TG 18:0_20:1_22:5

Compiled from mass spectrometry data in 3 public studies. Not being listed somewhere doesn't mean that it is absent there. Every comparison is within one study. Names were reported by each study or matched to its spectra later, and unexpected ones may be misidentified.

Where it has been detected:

  adrenal gland (Mus musculus) [1 study]
  CD8+ T cells (Mus musculus) [1 study]

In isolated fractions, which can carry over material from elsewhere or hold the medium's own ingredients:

  heart, mitochondria (Mus musculus) [1 study]

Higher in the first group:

  activated OT-I CD8+ T cells from mice expanded in culture; phosphoethanolamine (3 days) vs control medium: 1.6x (n=5)